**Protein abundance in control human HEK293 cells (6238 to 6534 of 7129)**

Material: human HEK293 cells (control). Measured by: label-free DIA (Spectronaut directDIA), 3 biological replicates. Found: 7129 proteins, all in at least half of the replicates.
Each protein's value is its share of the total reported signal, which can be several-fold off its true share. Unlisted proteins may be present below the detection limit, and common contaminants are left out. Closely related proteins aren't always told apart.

Rank,Gene name,Accession,Abundance (ppm)
6238,STAT5B,P51692,6
6239,RTN4RL2,Q86UN3,6
6240,SEPTIN10,Q9P0V9,6
6241,FRMD5,Q7Z6J6,6
6242,ABCB11,O95342,6
6243,LIFR,P42702,6
6244,ZBTB4,Q9P1Z0,6
6245,ABCD1,P33897,6
6246,ROBO1,Q9Y6N7,6
6247,RAPH1,Q70E73,6
6248,CIB1,Q99828,6
6249,ABAT,P80404,6
6250,NCOA1,Q15788,6
6251,HECTD4,Q9Y4D8,6
6252,MIGA1,Q8NAN2,6
6253,NKTR,P30414,6
6254,QPCT,Q16769,6
6255,FHL2,Q14192,6
6256,DOCK9,Q9BZ29,6
6257,CENPO,Q9BU64,6
6258,WDR91,A4D1P6,6
6259,LYSMD1,Q96S90,6
6260,VPS13D,Q5THJ4,6
6261,THADA,Q6YHU6,6
6262,DRAM2,Q6UX65,6
6263,LGR4,Q9BXB1,5.9
6264,ELP6,Q0PNE2,5.9
6265,SZRD1,Q7Z422,5.9
6266,SDK2,Q58EX2,5.9
6267,DHX34,Q14147,5.9
6268,CYP2U1,Q7Z449,5.9
6269,PRKACA,P17612,5.9
6270,CTDP1,Q9Y5B0,5.9
6271,PHF1,O43189,5.9
6272,MFSD6,Q6ZSS7,5.9
6273,LRRC8D,Q7L1W4,5.9
6274,ACADL,P28330,5.9
6275,LCOR,Q96JN0,5.9
6276,LEPR,P48357,5.9
6277,KIAA0930,Q6ICG6,5.9
6278,UBXN8,O00124,5.9
6279,CDCA7,Q9BWT1,5.9
6280,STK10,O94804,5.9
6281,ZDHHC18,Q9NUE0,5.9
6282,CES3,Q6UWW8,5.9
6283,MOCS1,Q9NZB8,5.9
6284,GOLGA1,Q92805,5.9
6285,DNAJC5,Q9H3Z4,5.9
6286,ATE1,O95260,5.9
6287,UBL3,O95164,5.9
6288,EYA4,O95677,5.9
6289,ADCY3,O60266,5.9
6290,PHKA1,P46020,5.9
6291,HLA-DRB1,P01911,5.8
6292,CYBRD1,Q53TN4,5.8
6293,DGCR2,P98153,5.8
6294,GEN1,Q17RS7,5.8
6295,AFG1L,Q8WV93,5.8
6296,LBH,Q53QV2,5.8
6297,TUT7,Q5VYS8,5.8
6298,DSE,Q9UL01,5.8
6299,CRACD,Q6ZU35,5.8
6300,COX18,Q8N8Q8,5.8
6301,SETMAR,Q53H47,5.8
6302,DGLUCY,Q7Z3D6,5.8
6303,MAP3K2,Q9Y2U5,5.8
6304,DENND10,Q8TCE6,5.8
6305,BRIP1,Q9BX63,5.8
6306,ZC3H10,Q96K80,5.8
6307,CBR4,Q8N4T8,5.8
6308,RBCK1,Q9BYM8,5.8
6309,CABIN1,Q9Y6J0,5.8
6310,CTBS,Q01459,5.8
6311,AVEN,Q9NQS1,5.8
6312,UPRT,Q96BW1,5.8
6313,FGFR2,P21802,5.8
6314,FBLN1,P23142,5.7
6315,CSRP1,P21291,5.7
6316,CCDC186,Q7Z3E2,5.7
6317,PKN3,Q6P5Z2,5.7
6318,REEP4,Q9H6H4,5.7
6319,PSRC1,Q6PGN9,5.7
6320,EEF2K,O00418,5.7
6321,DNMT3B,Q9UBC3,5.7
6322,POLE2,P56282,5.7
6323,IQCB1,Q15051,5.7
6324,SALL3,Q9BXA9,5.7
6325,ATG4C,Q96DT6,5.7
6326,SPHK2,Q9NRA0,5.7
6327,PRKD1,Q15139,5.7
6328,TRIM9,Q9C026,5.7
6329,LIPT2,A6NK58,5.7
6330,IFT57,Q9NWB7,5.7
6331,BTG3,Q14201,5.7
6332,MELTF,P08582,5.7
6333,B4GALT3,O60512,5.6
6334,CASP2,P42575,5.6
6335,ARHGEF18,Q6ZSZ5,5.6
6336,GALNT11,Q8NCW6,5.6
6337,EAF1,Q96JC9,5.6
6338,C1orf21,Q9H246,5.6
6339,DCLK1,O15075,5.6
6340,PEX16,Q9Y5Y5,5.6
6341,ATXN1L,P0C7T5,5.6
6342,TAGLN3,Q9UI15,5.6
6343,SLC6A6,P31641,5.6
6344,BLTP2,Q14667,5.6
6345,FLT1,P17948,5.6
6346,BCAR1,P56945,5.6
6347,FBXW9,Q5XUX1,5.6
6348,ARFIP2,P53365,5.6
6349,YAP1,P46937,5.6
6350,CEP78,Q5JTW2,5.6
6351,PXK,Q7Z7A4,5.5
6352,AKAP11,Q9UKA4,5.5
6353,PRKD3,O94806,5.5
6354,TIMM10B,Q9Y5J6,5.5
6355,PHF20,Q9BVI0,5.5
6356,SLC19A2,O60779,5.5
6357,TMEM87B,Q96K49,5.5
6358,FBXO30,Q8TB52,5.5
6359,EOGT,Q5NDL2,5.5
6360,STK11,Q15831,5.5
6361,KIFAP3,Q92845,5.5
6362,SNX14,Q9Y5W7,5.5
6363,MTMR14,Q8NCE2,5.5
6364,ANKRD49,Q8WVL7,5.5
6365,SYNJ1,O43426,5.5
6366,FUNDC1,Q8IVP5,5.5
6367,SLC39A7,Q92504,5.5
6368,OSBPL5,Q9H0X9,5.5
6369,BAD,Q92934,5.5
6370,GP1BB,P13224,5.5
6371,GPR50,Q13585,5.5
6372,ARHGEF39,Q8N4T4,5.5
6373,DYM,Q7RTS9,5.5
6374,PPP1R18,Q6NYC8,5.5
6375,GPRC5B,Q9NZH0,5.5
6376,ZNF646,O15015,5.5
6377,FIZ1,Q96SL8,5.5
6378,MADD,Q8WXG6,5.4
6379,SOS1,Q07889,5.4
6380,TCF12,Q99081,5.4
6381,PACS1,Q6VY07,5.4
6382,ZC3H7A,Q8IWR0,5.4
6383,LARP1B,Q659C4,5.4
6384,CCDC91,Q7Z6B0,5.4
6385,ZNHIT1,O43257,5.4
6386,PLAGL2,Q9UPG8,5.4
6387,LONRF2,Q1L5Z9,5.4
6388,ZNF770,Q6IQ21,5.4
6389,SIRT7,Q9NRC8,5.4
6390,ZFHX4,Q86UP3,5.4
6391,HOXA5,P20719,5.4
6392,SORBS2,O94875,5.4
6393,MSRA,Q9UJ68,5.4
6394,MLLT10,P55197,5.4
6395,SAYSD1,Q9NPB0,5.4
6396,ASMTL,O95671,5.4
6397,PAN2,Q504Q3,5.4
6398,FBXL18,Q96ME1,5.4
6399,CHSY3,Q70JA7,5.4
6400,ABCA3,Q99758,5.4
6401,CEP250,Q9BV73,5.4
6402,BICRA,Q9NZM4,5.4
6403,USP6NL,Q92738,5.4
6404,DOCK6,Q96HP0,5.4
6405,CENPK,Q9BS16,5.4
6406,HID1,Q8IV36,5.3
6407,KXD1,Q9BQD3,5.3
6408,B3GNT2,Q9NY97,5.3
6409,MTCL2,O94964,5.3
6410,NSUN6,Q8TEA1,5.3
6411,ZNF362,Q5T0B9,5.3
6412,ZFYVE9,O95405,5.3
6413,CKAP2L,Q8IYA6,5.3
6414,TMEM147,Q9BVK8,5.3
6415,PLEKHH3,Q7Z736,5.3
6416,ARHGAP11A,Q6P4F7,5.3
6417,HPS3,Q969F9,5.3
6418,LRCH1,Q9Y2L9,5.3
6419,PROSER1,Q86XN7,5.3
6420,CGREF1,Q99674,5.3
6421,DNAJC14,Q6Y2X3,5.3
6422,ESCO1,Q5FWF5,5.3
6423,SIMC1,Q8NDZ2,5.3
6424,KANSL1,Q7Z3B3,5.3
6425,BLZF1,Q9H2G9,5.3
6426,ZWILCH,Q9H900,5.3
6427,SNX30,Q5VWJ9,5.3
6428,POU3F3,P20264,5.3
6429,UEVLD,Q8IX04,5.3
6430,TMEM222,Q9H0R3,5.3
6431,MANBAL,Q9NQG1,5.3
6432,ASAP2,O43150,5.3
6433,DTD2,Q96FN9,5.3
6434,CAMK4,Q16566,5.3
6435,CYLD,Q9NQC7,5.3
6436,CBX6,O95503,5.3
6437,HAUS7,Q99871,5.2
6438,OTUD3,Q5T2D3,5.2
6439,TNRC6A,Q8NDV7,5.2
6440,ZNF703,Q9H7S9,5.2
6441,KLHL22,Q53GT1,5.2
6442,PDP2,Q9P2J9,5.2
6443,MAPK13,O15264,5.2
6444,NHLRC3,Q5JS37,5.2
6445,ACYP2,P14621,5.2
6446,EMILIN3,Q9NT22,5.2
6447,CUL9,Q8IWT3,5.2
6448,TMEM161A,Q9NX61,5.2
6449,MTMR9,Q96QG7,5.2
6450,CCNDBP1,O95273,5.2
6451,TCTN3,Q6NUS6,5.2
6452,PIGM,Q9H3S5,5.2
6453,ANKRD40,Q6AI12,5.2
6454,WDR73,Q6P4I2,5.1
6455,LINGO1,Q96FE5,5.1
6456,BNIP3L,O60238,5.1
6457,TRAPPC9,Q96Q05,5.1
6458,HTD2,P86397,5.1
6459,RAB11FIP2,Q7L804,5.1
6460,MTHFSD,Q2M296,5.1
6461,POLR3H,Q9Y535,5.1
6462,SOX2,P48431,5.1
6463,TXNDC16,Q9P2K2,5.1
6464,KIAA1549,Q9HCM3,5.1
6465,TRAF7,Q6Q0C0,5.1
6466,LYSMD2,Q8IV50,5.1
6467,EIF2AK4,Q9P2K8,5.1
6468,MAPKAPK3,Q16644,5.1
6469,PIKFYVE,Q9Y2I7,5.1
6470,SNX7,Q9UNH6,5.1
6471,GRID1,Q9ULK0,5.1
6472,ERICH1,Q86X53,5.1
6473,LMTK2,Q8IWU2,5.1
6474,SH3GL3,Q99963,5.1
6475,ARID4A,P29374,5.1
6476,NCOA7,Q8NI08,5.1
6477,LHPP,Q9H008,5.1
6478,FOXP4,Q8IVH2,5
6479,SEZ6L2,Q6UXD5,5
6480,RNF115,Q9Y4L5,5
6481,EPHA3,P29320,5
6482,MOB3A,Q96BX8,5
6483,ZNF740,Q8NDX6,5
6484,FBXO5,Q9UKT4,5
6485,CPT1A,P50416,5
6486,BRWD3,Q6RI45,5
6487,PRKD2,Q9BZL6,5
6488,SEPTIN3,Q9UH03,5
6489,SMG7,Q92540,5
6490,NR2C1,P13056,5
6491,ZNF529,Q6P280,5
6492,GLCCI1,Q86VQ1,5
6493,MAFK,O60675,5
6494,WDR59,Q6PJI9,4.9
6495,DNAJC6,O75061,4.9
6496,GTF2E2,P29084,4.9
6497,RNF181,Q9P0P0,4.9
6498,SPATS2L,Q9NUQ6,4.9
6499,AXIN1,O15169,4.9
6500,COPS9,Q8WXC6,4.9
6501,PEAK1,Q9H792,4.9
6502,UIMC1,Q96RL1,4.9
6503,HOOK2,Q96ED9,4.9
6504,TTC39A,Q5SRH9,4.9
6505,DDHD2,O94830,4.9
6506,CELSR1,Q9NYQ6,4.9
6507,HLA-E,P13747,4.9
6508,PHYH,O14832,4.9
6509,MTRF1,O75570,4.9
6510,EXTL3,O43909,4.9
6511,ECT2,Q9H8V3,4.9
6512,CARNMT1,Q8N4J0,4.9
6513,MINK1,Q8N4C8,4.9
6514,RIPK2,O43353,4.9
6515,STON2,Q8WXE9,4.9
6516,MCC,P23508,4.9
6517,OTUD7B,Q6GQQ9,4.8
6518,ZBTB34,Q8NCN2,4.8
6519,MTRR,Q9UBK8,4.8
6520,TTC33,Q6PID6,4.8
6521,LIN54,Q6MZP7,4.8
6522,DGKZ,Q13574,4.8
6523,TBPL1,P62380,4.8
6524,AHDC1,Q5TGY3,4.8
6525,ZBED4,O75132,4.8
6526,MPLKIP,Q8TAP9,4.8
6527,BACH1,O14867,4.8
6528,PPP4R2,Q9NY27,4.8
6529,MEIOC,A2RUB1,4.8
6530,ERCC6,Q03468,4.8
6531,FAM118B,Q9BPY3,4.8
6532,RSBN1L,Q6PCB5,4.8
6533,SEMA4B,Q9NPR2,4.8
6534,PSMG4,Q5JS54,4.8